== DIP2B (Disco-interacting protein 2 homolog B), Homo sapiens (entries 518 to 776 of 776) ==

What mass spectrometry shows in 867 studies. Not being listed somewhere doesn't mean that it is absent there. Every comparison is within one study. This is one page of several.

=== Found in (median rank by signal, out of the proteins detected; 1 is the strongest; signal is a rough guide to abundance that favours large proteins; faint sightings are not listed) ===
* mobilized peripheral blood CD34+ cells  #5300 of 8300 (1 study)
* IMR-90 cells  #5100 of 7500 (1 study)

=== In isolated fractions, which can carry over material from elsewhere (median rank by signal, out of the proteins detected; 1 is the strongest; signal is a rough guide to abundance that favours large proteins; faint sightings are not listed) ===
* MOLM-14 cells, extracellular vesicles  #34 of 2800 (1 study)
* A3.01 cells, extracellular vesicles  #37 of 770 (1 study)
* LAPC-4 cells, extracellular vesicles  #120 of 5600 (1 study)
* Caco-2 cells, extracellular vesicles  #80 of 1700 (1 study)
* HEK293T cells, extracellular vesicles  #96 of 2300 (4 studies, 43 to 240)
* MIHA cells, extracellular vesicles  #100 of 1800 (1 study)
* MT-2 cells, extracellular vesicles (Homo sapiens with human T-lymphotropic virus 1)  #59 of 570 (1 study)
* metastatic melanoma tissue, extracellular vesicles  #200 of 6000 (1 study)
* angular gyrus, sarkosyl-insoluble fraction  #220 of 7500 (1 study)
* OMM2.5 cells, extracellular vesicles  #110 of 1600 (1 study)
* plasma cells, cell surface  #160 of 3500 (1 study)
* PANC-1 cells, extracellular vesicles  #140 of 2500 (1 study)
* COLO 205 cells, extracellular vesicles  #130 of 2100 (1 study)
* BxPC-3 cells, extracellular vesicles (Homo sapiens with Rattus norvegicus)  #100 of 960 (1 study)
* PC-3 cells, extracellular vesicles  #100 of 830 (2 studies, 65 to 140)
* Huh7 cells, cytoplasm  #300 of 5700 (1 study)
* IGR37 cells, insoluble secretome fraction  #84 of 420 (1 study)
* AGS cells, extracellular vesicles (Homo sapiens with Helicobacter pylori)  #170 of 1600 (1 study)
* AGS cells, extracellular vesicles  #170 of 1400 (1 study)
* natural killer cells, extracellular vesicles  #120 of 700 (1 study)
* Jurkat cells, extracellular vesicles  #270 of 3100 (2 studies, 140 to 390)
* MCF7 cells, extracellular vesicles  #150 of 940 (3 studies, 100 to 210)
* SW480 cells, extracellular vesicles  #210 of 1600 (2 studies, 170 to 250)
* regulatory T cells, extracellular vesicles  #160 of 840 (1 study)
* iPSC-derived astrocytes, extracellular vesicles  #330 of 3600 (1 study)
* 786-O cells, extracellular vesicles  #150 of 690 (1 study)
* MCF10A cells, extracellular vesicles  #230 of 1500 (2 studies, 56 to 410)
* HIPEC cells, extracellular vesicles  #290 of 2200 (1 study)
* PLB-985 cells, extracellular vesicles (Homo sapiens with Aspergillus fumigatus)  #240 of 1500 (1 study)
* cardiac progenitor cells, extracellular vesicles  #230 of 1300 (1 study)
* cerebral cortex, synaptoneurosomes  #480 of 5400 (1 study)
* K562 cells, extracellular vesicles  #280 of 1700 (2 studies, 220 to 330)
* HT-29 cells, extracellular vesicles  #320 of 2300 (1 study)
* PLB-985 cells, extracellular vesicles  #260 of 1500 (1 study)
* white matter, extracellular vesicles  #390 of 3500 (1 study)
* glioma cells, extracellular vesicles  #220 of 980 (1 study)
* HCT116 cells, extracellular vesicles  #300 of 1800 (1 study)
* MDA-MB-231 cells, extracellular vesicles  #290 of 1500 (2 studies, 230 to 340)
* HIPEC cells, extracellular vesicles (Homo sapiens with Human betaherpesvirus 5)  #360 of 2300 (1 study)
* BxPC-3 cells, extracellular vesicles  #470 of 3600 (2 studies, 120 to 810)
* iPSC-derived astrocytes, extracellular vesicles (Homo sapiens with JC polyomavirus)  #470 of 3600 (1 study)
* trophectoderm stem cells, extracellular vesicles  #370 of 2300 (1 study)
* CD4+ T cells, extracellular vesicles  #260 of 1000 (1 study)
* spinal cord, synaptoneurosomes  #610 of 5500 (1 study)
* PANC-1 cells, culture medium  #340 of 1600 (1 study)
* HBEC34-KT cells, culture medium  #630 of 5000 (1 study)
* MDA-MB-468 cells, culture medium  #450 of 2400 (1 study)
* HEK293T cells, lysosomes  #540 of 2700 (1 study)
* nasal epithelial cells, mucus  #670 of 4000 (1 study)
* LoVo cells, extracellular vesicles  #510 of 2000 (1 study)
* C91/PL cells, virions (Homo sapiens with Human T-lymphotropic virus 1)  #530 of 2100 (1 study)
* T128 cells, cell surface  #610 of 2800 (1 study)
* Huh7 cells, nucleus  #790 of 4200 (1 study)
* Expi293F cells, extracellular vesicles  #660 of 2900 (1 study)
* fibroblasts, organelles (Homo sapiens with Murine respirovirus)  #1100 of 6700 (1 study)
* bronchial epithelial cells, mucus  #860 of 4000 (1 study)
* TOM-1 cells, cell surface  #660 of 2300 (1 study)
* AMO-1 cells, cell surface  #650 of 2200 (1 study)
* A549 cells, late endosomes (Homo sapiens with Influenza A virus)  #1200 of 7200 (1 study)
* A549 cells, early endosomes (Homo sapiens with Influenza A virus)  #1200 of 7400 (1 study)
* virions (Zaire ebolavirus with Homo sapiens)  #820 of 3300 (1 study)
* angular gyrus, Sarkosyl-soluble fraction  #930 of 4000 (1 study)
* K562 cells, NP-40-soluble fraction  #1100 of 5400 (1 study)
* amniotic fluid, extracellular vesicles  #960 of 4100 (2 studies, 670 to 1200)
* K562 cells, lysosomal insoluble fraction  #910 of 3600 (1 study)
* fibroblasts, organelles  #1300 of 6700 (1 study)
* BLaER1 cells, chromatin  #1300 of 4800 (1 study)
* cerebral cortex, microvessels  #1700 of 6100 (1 study)

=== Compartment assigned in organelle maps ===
* cytosol (UniProt gives cell projection and dendrite)  NCI-H727 cells
* cytosol, including cytoskeleton (UniProt gives cell projection and dendrite)  HCC827 cells
* plasma membrane (UniProt gives cell projection and dendrite)  HEK293 cells
* nucleus (UniProt gives cell projection and dendrite)  CFBE41o- cells

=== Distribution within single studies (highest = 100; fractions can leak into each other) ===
* HCC1419 cells 100, BT-20 cells 80, MCF7 cells 76, HCC1143 cells 72, down to SUM149PT cells 52
* liver sinusoidal endothelial cells 100, Kupffer cells 82, hepatic stellate cells 64, hepatocytes 19
* foreskin fibroblasts 100, induced pluripotent stem cells 69, embryoid bodies 57
* TOM-1 cells cell surface 100, REH cells cell surface 51, SUP-B15 cells cell surface 49, KOPN-8 cells cell surface 48, down to BV-173 cells cell surface 8
* MOLM-13 cells 100, UT-7 cells 93, EOL-1 cells 78, OCI-AML5 cells 75, down to U-937 cells 5
* SH-4 cells 100, SK-MEL-3 cells 90, G-361 cells 81, SK-MEL-1 cells 69, down to RPMI-7951 cells 19
* TT cells 100, COR-L24 cells 93, KYSE-270 cells 51, SU.86.86 cells 42
* fractions of trophectoderm stem cells: extracellular vesicles 100, nanovesicles 10, whole 5
* CAL-33 cells 100, Jurkat cells 44, SK-N-AS cells 42, HEK293T cells 39
* Hep3B cells 100, HuH-1 cells 95, PLC/PRF/5 cells 94, HepG2 cells 89, down to PH5CH hepatocytes 31
* SK-MEL-2 cells 100, NCI-H1975 cells 58, MCF7 cells 55, A431 cells 50, down to NCI-H2030 cells 26
* AsPC-1 cells 100, Panc 10.05 cells 65, HPAC cells 61, PANC-1 cells 52, down to SW1990 cells 32
* K562 cells 100, HEK293 cells 46, MCF7 cells 34, GAMG cells 24, down to RKO cells 6
* Hep3B cells 100, HuH-1 cells 95, PLC/PRF/5 cells 94, HepG2 cells 89, down to PH5CH cells 31
* NCI-H1975 cells culture medium 100, NCI-H1437 cells culture medium 51, NCI-H23 cells culture medium 29
* NIH:OVCAR-3 cells 100, SK-OV-3 cells 81, OVSAHO cells 81, KURAMOCHI cells 47, down to IGROV1 cells 27
* fractions of DiFi cells: extracellular vesicles 100, heavy extracellular vesicles 8
* fractions of HEK293T cells: whole 100, microsomes 94, REEP5-positive ER membrane vesicles 46
* fractions of MDA-MB-231 cells: small extracellular vesicles 100, large extracellular vesicles 22, motile vesicles 21, blebbisomes 15

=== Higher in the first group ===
* auranofin vs untreated control, in human A375 melanoma cells: 2.1× (n=3)
* IFN-beta deltaS13 10x vs mock, in human A549 lung epithelial cells carrying an ISG15-promoter Renilla reporter (AIR cells): 1.5× (n=3)
* term vs second trimester gestation, in extracellular vesicles isolated from human amniotic fluid: 2.4× (n=6)
* BT-549 triple-negative breast cancer cells vs non-tumorigenic MCF-10A cells, in human BT-549 breast cancer cells vs human MCF-10A breast epithelial cells: 3.4× (n=9)
* day 43 vs day 0 of differentiation, in human cerebral organoids derived from stem cells: 1.4× (n=4)
* day 70 vs day 0 of differentiation, in human cerebral organoids derived from stem cells: 1.6× (n=4)
* day 120 vs day 0 of differentiation, in human cerebral organoids derived from stem cells: 1.8× (n=4)
* cortical organoids (IDMA medium) vs undifferentiated iPSCs, in 10-week cortical organoids differentiated from human induced pluripotent stem cells vs human induced pluripotent stem cells (UCLiOO017-A-1 line): 2.3× (n=3)
* cortical organoids (BrainPhys medium) vs undifferentiated iPSCs, in 10-week cortical organoids differentiated from human induced pluripotent stem cells vs human induced pluripotent stem cells (UCLiOO017-A-1 line): 2.8× (n=3)
* 14 days of differentiation (PBS) vs undifferentiated, in human neural stem cells differentiated in culture for 14 days vs human neural stem cells in culture: 2.5× (n=3)
* 60 days of differentiation vs undifferentiated stem cells, in human neocortex-derived neuroepithelial stem cell cultures: 1.9× (n=3)
* 90 days of differentiation vs undifferentiated stem cells, in human neocortex-derived neuroepithelial stem cell cultures: 2.5× (n=3)
* 120 days of differentiation vs undifferentiated stem cells, in human neocortex-derived neuroepithelial stem cell cultures: 2.5× (n=2)
* embryoid body differentiation vs undifferentiated stem cells, in embryoid bodies differentiated from human HS980 embryonic stem cells vs human HS980 embryonic stem cells: 1.5× (n=3)
* Q-VD-OPh vs DMSO vehicle, in normal human epidermal keratinocytes cultured from neonatal foreskin: 3.2× (n=3)
* gefitinib-resistant HCC827/GR vs parental HCC827, in human HCC827 lung adenocarcinoma cells: 2× (n=3)
* Ngn2-induced neurons (18 days) vs hiPSCs, in human hiPSC-derived Ngn2-induced neurons vs human hiPSCs: 4.3× (n=2)
* day 6 vs day 0 of neuronal differentiation, in H9 human embryonic stem cells differentiating into induced neurons by NGN2 induction: 1.3× (n=2)
* day 8 vs day 0 of neuronal differentiation, in H9 human embryonic stem cells differentiating into induced neurons by NGN2 induction: 1.6× (n=2)
* day 10 vs day 0 of neuronal differentiation, in H9 human embryonic stem cells differentiating into induced neurons by NGN2 induction: 1.6× (n=2)
* day 12 vs day 0 of neuronal differentiation, in H9 human embryonic stem cells differentiating into induced neurons by NGN2 induction: 1.7× (n=2)
* 9 days of differentiation vs undifferentiated iPSCs, in human iPSC-derived NGN2-induced glial-free excitatory neurons (igNeurons) differentiated from iPSCs: 2.9× (n=3)
* day 40 neurons vs undifferentiated iPSCs, in human iPSC-derived NGN2-induced glial-free excitatory neurons (igNeurons) differentiated from iPSCs: 3.8× (n=3)
* day 7 of neuronal induction vs undifferentiated iPSCs, in human iPSC-derived cells carrying doxycycline-inducible NGN2, cultured feeder-free: 2.8× (n=3)
* day 14 of neuronal induction vs undifferentiated iPSCs, in human iPSC-derived cells carrying doxycycline-inducible NGN2, cultured feeder-free: 3.4× (n=3)
* day 60 vs day 5 of maturation, wild type, in human iPSC-derived cardiomyocytes: 16× (n=3)
* day 60 vs day 5 of maturation, cTnC D65A mutant, in human iPSC-derived cardiomyocytes: 5.1× (n=3)
* day 17 of differentiation vs day 0, in human induced pluripotent stem cells differentiated into keratinocytes in culture: 2.1× (n=5)
* day 7 of neuronal differentiation vs undifferentiated iPSCs, in human KOLF2.1J iPSCs differentiated into neurons in culture: 2.4× (n=5)
* day 10 of neuronal differentiation vs undifferentiated iPSCs, in human KOLF2.1J iPSCs differentiated into neurons in culture: 3.9× (n=5)
* day 14 of neuronal differentiation vs undifferentiated iPSCs, in human KOLF2.1J iPSCs differentiated into neurons in culture: 4× (n=5)
* day 21 of neuronal differentiation vs undifferentiated iPSCs, in human KOLF2.1J iPSCs differentiated into neurons in culture: 4.6× (n=5)
* day 28 of neuronal differentiation vs undifferentiated iPSCs, in human KOLF2.1J iPSCs differentiated into neurons in culture: 5.1× (n=5)
* activation for 18 h vs unstimulated, in human Jurkat T cells: 1.6× (n=3)
* MYLIP knockdown vs non-targeting control, in lysosomes isolated by Lyso-IP from human K562 CRISPRi cells (total lysosomal extract): 1.3× (n=3)
* differentiation day 3 (72 h) vs proliferating myoblasts (day -1), in immortalized human KM155C25 skeletal muscle satellite cells: 1.4× (n=3)
* differentiation day 4 (96 h) vs proliferating myoblasts (day -1), in immortalized human KM155C25 skeletal muscle satellite cells: 1.6× (n=3)
* day 15 of differentiation vs day 0, wild type, in human LUHMES cells differentiated towards neurons in culture: 2.2× (n=3)
* squamous cell carcinoma vs adenocarcinoma, in early-stage non-small cell lung cancer tumours: 1.5× (n=32)
* squamous cell carcinoma vs adenocarcinoma, in primary non-small cell lung tumours from patients: 4.1× (n=24)
* FGF2 (24 h) vs control, in human MCF-7 breast cancer cells: 1.7× (n=3)
* FGF4 (24 h) vs control, in human MCF-7 breast cancer cells: 1.7× (n=3)
* long-term estrogen-deprived (LTED) vs parental, both serum-starved and unstimulated, in human MCF7 breast cancer cells: 2.1× (n=3)
* long-term estrogen-deprived (LTED) cells in their own estrogen-free medium vs parental cells in normal medium, in human MCF7 breast cancer cells: 2.1× (n=3)
* long-term estrogen deprivation vs parental regular medium, in human MCF7 breast cancer cells: 2× (n=3)
* MDA-MB-231 triple-negative breast cancer cells vs non-tumorigenic MCF-10A cells, in human MDA-MB-231 breast cancer cells vs human MCF-10A breast epithelial cells: 1.6× (n=9)
* RMC-7977 (168 h) vs DMSO, in human PANC-1 pancreatic cancer cells: 1.9× (n=3)
* day 59 duct-like organoids vs day 13 pancreatic progenitors, in pancreatic cells differentiated in vitro from human embryonic stem cell line HUES8: 1.5× (n=3)
* day 3 vs day 0 of neuronal induction, 3D culture, in human ReNcell neural stem cells differentiated into neurons: 1.3× (n=2)
* day 8 vs day 0 of neuronal induction, 3D culture, in human ReNcell neural stem cells differentiated into neurons: 1.5× (n=2)
* day 18 vs day 0 of neuronal induction, 3D culture, in human ReNcell neural stem cells differentiated into neurons: 1.7× (n=2)
* 2 days after wounding vs 1 day after wounding, in full-thickness skin biopsies from leg wounds of healthy older adults: 1.4× (n=14)
* MZ1-resistant vs parental, in human SUM159 breast cancer cells: 1.9× (n=4)
* hypoxia vs normoxia, both at pH 6.4, in human SW1222 colorectal cancer cells: 1.6× (n=3)
* acidic pH 6.4 vs pH 7.4, both in hypoxia, in human SW1222 colorectal cancer cells: 1.5× (n=3)
* TNF plus cycloheximide (4 h) vs before treatment, in culture supernatant of human THP-1 cells: 4× (n=4)
* TNF plus cycloheximide (24 h) vs before treatment, in culture supernatant of human THP-1 cells: 1.8× (n=4)
* 40 nM bis-HTE-dd-cGAMP for 18 h vs untreated, in human THP-1 monocytic cells: 1.5× (n=4)
* MVA infection (12 h) vs mock-infected (12 h), in PMA-differentiated human THP-1 macrophages: 1.3× (n=2)
* MVA infection with cytosine arabinoside (12 h) vs mock-infected (12 h), in PMA-differentiated human THP-1 macrophages: 1.4× (n=2)
* 10 µM L41 (72 h) vs untreated, in human U251 glioblastoma cells: 1.6× (n=3)

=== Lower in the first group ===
* 12 h after BCR stimulation vs before stimulation, in primary chronic lymphocytic leukemia B cells from peripheral blood of patients, cultured ex vivo: 2.1× (n=6)
* 24 h after BCR stimulation vs before stimulation, in primary chronic lymphocytic leukemia B cells from peripheral blood of patients, cultured ex vivo: 2.1× (n=6)
* 48 h after BCR stimulation vs before stimulation, in primary chronic lymphocytic leukemia B cells from peripheral blood of patients, cultured ex vivo: 1.9× (n=6)
* 96 h after BCR stimulation vs before stimulation, in primary chronic lymphocytic leukemia B cells from peripheral blood of patients, cultured ex vivo: 2× (n=6)
* Torin plus CK2 inhibitor vs Torin alone, in cultured human cells (FamC set): 1.3× (n=4)
* polychromatophilic stage vs late basophilic stage, in FACS-sorted erythroid cells from in vitro differentiation of human CD34+ hematopoietic stem and progenitor cells: 1.5× (n=4)
* day 11 vs day 7 of culture, in human hematopoietic stem cells cultured ex vivo: quantified only in Day 7 (n=4)
* PHD2 and GSTP1 double knockout vs control, in human HT29 colorectal cancer cells: 1.7× (n=3)
* 25 µM mitragynine (24 h) vs DMSO vehicle, in human HT-29 colorectal adenocarcinoma cells: 1.6× (n=5)
* 50 µM mitragynine (24 h) vs DMSO vehicle, in human HT-29 colorectal adenocarcinoma cells: 1.6× (n=5)
* DMAG-17 (3 days) vs untreated, in proliferative early-passage human IMR90 lung fibroblasts: 1.7× (n=3)
* iPSC 201B7 vs parental dermal fibroblasts, in human induced pluripotent stem cells 201B7 vs human dermal fibroblasts HDF1388 in culture: 2.1× (n=3)
* JC polyomavirus infection (day 14) vs mock infection, in small extracellular vesicles from the supernatant of human iPSC-derived astrocytes: 2.1× (n=4)
* JC polyomavirus infection (day 21) vs mock infection, in small extracellular vesicles from the supernatant of human iPSC-derived astrocytes: 2.3× (n=4)
* JC polyomavirus infection (day 28) vs mock infection, in small extracellular vesicles from the supernatant of human iPSC-derived astrocytes: 2.6× (n=4)
* TNFα and IL-1β stimulation (14 days) vs unstimulated, in small extracellular vesicles from the supernatant of human iPSC-derived astrocytes: 2.2× (n=5)
* day 4 of differentiation vs day 0 iPSCs, in human Ff-I01 iPSCs differentiated into hepatocyte-like cells in 2D culture: 1.4× (n=2)
* day 7 of differentiation vs day 0 iPSCs, in human Ff-I01 iPSCs differentiated into hepatocyte-like cells in 2D culture: 1.9× (n=3)
* day 9 of differentiation vs day 0 iPSCs, in human Ff-I01 iPSCs differentiated into hepatocyte-like cells in 2D culture: 1.7× (n=3)
* day 11 of differentiation vs day 0 iPSCs, in human Ff-I01 iPSCs differentiated into hepatocyte-like cells in 2D culture: 1.5× (n=3)
* chronic BRAF-inhibitor resistant vs parental, both DMSO-treated, in human K029A melanoma cells: 1.8× (n=3)
* LNCaP prostate cancer cells vs benign RWPE-1 cells, both in MEM, in human LNCaP prostate cancer cells vs human RWPE-1 benign prostate epithelial cells: 1.8× (n=3)
* 100 nM crenolanib vs DMSO control, in human MOLM-14 acute myeloid leukemia cells: 1.3× (n=3)
* 100 nM crenolanib vs DMSO control, in extracellular vesicles secreted by human MOLM-14 acute myeloid leukemia cells: 1.7× (n=3)
* 10 nM crenolanib plus 50 nM HPI-1 vs DMSO control, in extracellular vesicles secreted by human MOLM-14 acute myeloid leukemia cells: 1.5× (n=3)
* 5 uM brequinar (24 h) vs DMSO, in human PaTu-8988T pancreatic cancer cells: 1.4× (n=3)
* retinoic acid (7 days) vs vehicle, in human SH-SY5Y neuroblastoma cells: quantified only in vehicle 7 d (n=3)
* retinoic acid in 10% FBS for 6 days vs undifferentiated, in human SH-SY5Y neuroblastoma cells: 1.7× (n=3)
* retinoic acid then retinoic acid plus TPA in 10% FBS for 6 days vs undifferentiated, in human SH-SY5Y neuroblastoma cells: 1.6× (n=3)
* retinoic acid in 3% FBS for 6 days vs undifferentiated, in human SH-SY5Y neuroblastoma cells: 1.5× (n=3)
* oxaliplatin vs untreated, both with OGT knockdown, in human SW620 colorectal cancer cells: quantified only in siOGT (n=3)
* temozolomide for 6 days vs untreated, in human U251 glioblastoma cells under continuous temozolomide treatment: 1.9× (n=5)
* temozolomide for 21 days vs untreated, in human U251 glioblastoma cells under continuous temozolomide treatment: 1.6× (n=5)

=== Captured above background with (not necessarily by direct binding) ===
* BioID2-MAP4K4 (N-terminal fusion) pull-down vs BioID2 alone, in streptavidin pull-downs of biotinylated proteins from human HEK-293T cells expressing BioID2: 11× (n=3)
* TRMT112-BirA* pull-down vs BirA* alone, in BioID streptavidin pull-downs from human HEK293T cells: 3.1× (n=5)
* wild-type SGTA-BioID2 vs Myc-BioID2, in streptavidin pull-downs of biotinylated proteins from SGTA-knockout human HepG2 cells expressing BioID2 fusions: 2.3× (n=3)
* EV RNA-tagged pull-down vs control, 3 h co-incubation, in RNA-binding protein pull-downs from human Jurkat T cells co-incubated with EVs from RBE cells: 5.6× (n=3)
* EV RNA-tagged pull-down vs control, 5 h co-incubation, in RNA-binding protein pull-downs from human Jurkat T cells co-incubated with EVs from RBE cells: 9.9× (n=3)

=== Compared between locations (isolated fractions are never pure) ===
* P1 subpopulation vs unfractionated bulk sEVs, in Homo sapiens cardiac progenitor cells extracellular vesicles: 1.7× higher (n=4)
* P2 subpopulation vs unfractionated bulk sEVs, in Homo sapiens cardiac progenitor cells extracellular vesicles: 3.8× higher (n=4)
* P1 vs P2 subpopulation, in small extracellular vesicles from human cardiac progenitor cell cultures, SEC-separated: 2× lower (n=4)
* P3 vs P2 subpopulation, in small extracellular vesicles from human cardiac progenitor cell cultures, SEC-separated: 8.8× lower (n=4)
* nucleus vs cytosol, resting cells, in Homo sapiens CD4+ T cells: 2.7× lower (n=3)
* membrane/organelle fraction vs cytosol, resting cells, in Homo sapiens CD4+ T cells: 2.1× lower (n=3)
* isolated cerebral vessels vs bulk cortical tissue, in cortical brain tissue of healthy adult humans: 3.5× lower (n=4)
* exomeres vs extracellular vesicle pellet, 2D culture, in conditioned medium of human DiFi colorectal cancer cells: quantified only in EV pellet 2D (n=3)
* supermeres vs extracellular vesicle pellet, 2D culture, in conditioned medium of human DiFi colorectal cancer cells: quantified only in EV pellet 2D (n=3)
* heavy EVs vs small EVs, in conditioned medium of human DiFi colorectal cancer cells grown in a 3D hollow-fiber bioreactor: 5.1× lower (n=4)
* non-vesicular fraction vs small EVs, in conditioned medium of human DiFi colorectal cancer cells grown in a 3D hollow-fiber bioreactor: quantified only in Small EVs (n=4)
* fibroblasts vs iPSCs, in Homo sapiens: 1.4× higher (n=3)
* foreskin fibroblasts vs H9 embryonic stem cells, in Homo sapiens: 1.5× higher (n=3)
* foreskin fibroblasts vs HS980 embryonic stem cells, in Homo sapiens: 1.4× higher (n=3)
* nuclear vs cytoplasmic fraction, mock-infected, in Homo sapiens foreskin fibroblasts: 1.7× lower (n=3)
* plasma membrane vs whole cell lysate, in Homo sapiens HEK293 cells: 19× higher (n=3)
* HepG2 cells vs PH5CH hepatocytes, in Homo sapiens: 2.4× higher (n=3)
* HLE cells vs PH5CH hepatocytes, in Homo sapiens: 1.8× higher (n=3)
* HUVECs vs iPSCs, in Homo sapiens: 2.9× higher (n=3)
* hiPS cells vs HEK293 cells, both carrying inducible KRAB-dCas9, in Homo sapiens: 3.3× lower (n=3)
* neurites vs somata, wild-type ZNF804A, in Homo sapiens iPSC-derived cortical neurons: 1.8× higher (n=5)
* 30,000 g pellet vs 10,000 g pellet, in extracellular vesicles from conditioned medium of human Jurkat cells: 1.6× higher (n=3)
* 100,000 g pellet vs 10,000 g pellet, in extracellular vesicles from conditioned medium of human Jurkat cells: 5.5× higher (n=3)
* KURAMOCHI vs OVSAHO cells, in Homo sapiens: 1.6× lower (n=6)
* KURAMOCHI vs NIHOVCAR3 cells, in Homo sapiens: 2× lower (n=6)
* liver sinusoidal endothelial cells vs hepatocytes, in Homo sapiens: 4.2× higher (n=3)
* MoVes vs small EVs, in extracellular vesicles from human MDA-MB-231 breast cancer cells: 4.7× lower (n=3)
* nucleus vs cytosol, in human neural stem cells: 1.8× lower (n=4)
* PC3 vs 22RV1 cells, both vehicle controls in full medium, in Homo sapiens: 1.7× lower (n=2)
* extracellular vesicles vs whole cell lysate, in Homo sapiens trophectoderm stem cells: 21× higher (n=6)
* white matter vs cortex in control brain, in laser-microdissected formalin-fixed post-mortem human brain tissue: 2× higher (n=3)

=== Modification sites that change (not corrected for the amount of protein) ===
* K47 ubiquitylation (GlyGly on lysine) (Q9P265): atrial fibrillation vs sinus rhythm, in left atrial appendage tissue of patients undergoing cardiac valve surgery: 2× higher (n=3)
* S100 phosphorylation (Q9P265): 10% serum (10 min) vs untreated, in human HaCaT cells: 1.5× higher (n=4)
* S100 phosphorylation (Q9P265): 10% serum (10 min) vs untreated, in human ML-1 cells: 1.7× higher (n=4)
* S100 phosphorylation (Q9P265): differentiated adipocytes (solvent) vs preadipocytes, in differentiated human SGBS adipocytes at day 12 vs human SGBS preadipocytes: 2.3× higher (n=4)
* S100 phosphorylation (Q9P265): 4 days vs 0 min of differentiation, in human pluripotent stem cells differentiating into cerebral organoids: 1.6× higher (n=4)
* S100 phosphorylation (Q9P265): 8 days vs 0 min of differentiation, in human pluripotent stem cells differentiating into cerebral organoids: 2.8× higher (n=4)
* S100 phosphorylation (Q9P265): LB-100 (4 µM, 12 h) vs untreated, in human SW-480 colorectal adenocarcinoma cells: 1.6× higher (n=4)
* S100 phosphorylation (Q9P265): 10 µM L41 (72 h) vs untreated, in human U251 glioblastoma cells: 1.7× higher (n=4)
* S153 phosphorylation (Q9P265): 10% serum (10 min) vs untreated, in human HaCaT cells: 14× higher (n=4)
* S167 phosphorylation (Q9P265): 10% serum (10 min) vs untreated, in human HaCaT cells: 5× higher (n=4)
* S178 phosphorylation (Q9P265): 10% serum (10 min) vs untreated, in human BT-474 cells: 12× lower (n=4)
* S178 phosphorylation (Q9P265): 10% serum (10 min) vs untreated, in human cardiac myocytes (HCM) in culture: 3.9× lower (n=4)
* S187 phosphorylation (Q9P265): CT45 siRNA vs control siRNA, untreated, in human 59M ovarian cancer cells: 3.1× lower (n=4)
* S201 phosphorylation (Q9P265): CRP-XL (10 µg/ml, 5 min) vs resting, in washed blood platelets from healthy adult volunteers: 1.4× lower (n=5)
* S203 phosphorylation (Q9P265): 30 min anti-IgM stimulation vs unstimulated, both with DMSO solvent, in human BL-2 Burkitt lymphoma cells: 1.5× lower (n=2)
* S203 phosphorylation (Q9P265): CRP-XL (10 µg/ml, 5 min) vs resting, in washed blood platelets from healthy adult volunteers: 3.7× lower (n=5)
* S203 phosphorylation (Q9P265): 10% serum (10 min) vs untreated, in human cardiac myocytes (HCM) in culture: 1.7× lower (n=4)
* S203 phosphorylation (Q9P265): okadaic acid vs untreated, in human retinal pigment epithelial cells: 1.6× higher (n=3)
* S203 phosphorylation (Q9P265): DYRK1B-SFB overexpression (doxycycline, 36 h) vs DYRK1B control line, in human RPE1 epithelial cells: 1.9× higher (n=2)
* S255 phosphorylation (Q9P265): DYRK1A(WT)-SFB overexpression vs parental, in human RPE-1 retinal pigment epithelial cells: 1.9× higher (n=4)
* S255 phosphorylation (Q9P265): kinase-dead DYRK1A(K188R)-SFB vs wild-type DYRK1A-SFB overexpression, in human RPE-1 retinal pigment epithelial cells: 1.8× lower (n=4)
* S258 phosphorylation (Q9P265): CRP-XL (10 µg/ml, 5 min) vs resting, in washed blood platelets from healthy adult volunteers: 2× higher (n=5)
* S258 phosphorylation (Q9P265): 10% serum (10 min) vs untreated, in human DLD-1 cells: 250× lower (n=4)
* S259 phosphorylation (Q9P265): 30 min anti-IgM stimulation vs unstimulated, both with DMSO solvent, in human BL-2 Burkitt lymphoma cells: 1.9× higher (n=2)
* S259 phosphorylation (Q9P265): 10% serum (10 min) vs untreated, in human cardiac myocytes (HCM) in culture: 1.6× higher (n=4)
* S53 phosphorylation (Q9P265): okadaic acid vs untreated, in human retinal pigment epithelial cells: 1.4× higher (n=3)
* S90 phosphorylation (Q9P265): Prostetin (250 nM, 1 h) vs DMSO, both stimulated with bFGF, in human D425 medulloblastoma cells: 1.4× lower (n=3)
* S90 phosphorylation (Q9P265): vvDD-IL2 vaccinia virus infection vs mock, in human PANC-1 pancreatic carcinoma cells: 1.8× higher (n=4)
* S90 phosphorylation (Q9P265): 8 days vs 0 min of differentiation, in human pluripotent stem cells differentiating into cerebral organoids: 1.7× higher (n=4)
* T104 phosphorylation (Q9P265): 4 days vs 0 min of differentiation, in human pluripotent stem cells differentiating into cerebral organoids: 1.4× higher (n=4)
* T104 phosphorylation (Q9P265): 8 days vs 0 min of differentiation, in human pluripotent stem cells differentiating into cerebral organoids: 2.4× higher (n=4)
* T125 phosphorylation (Q9P265): 10% serum (10 min) vs untreated, in human HaCaT cells: 2.7× higher (n=4)
* T283 phosphorylation (Q9P265): vvDD-IL2 vaccinia virus infection vs mock, in human PANC-1 pancreatic carcinoma cells: 1.4× lower (n=4)
* T283 phosphorylation (Q9P265): 8 days vs 0 min of differentiation, in human pluripotent stem cells differentiating into cerebral organoids: 1.5× higher (n=4)
* Y98 phosphorylation (Q9P265): vvDD-IL2 vaccinia virus infection vs mock, in human PANC-1 pancreatic carcinoma cells: 1.7× higher (n=4)
* Y98 phosphorylation (Q9P265): kinase-dead DYRK1A(K188R)-SFB vs wild-type DYRK1A-SFB overexpression, in human RPE-1 retinal pigment epithelial cells: 1.4× lower (n=4)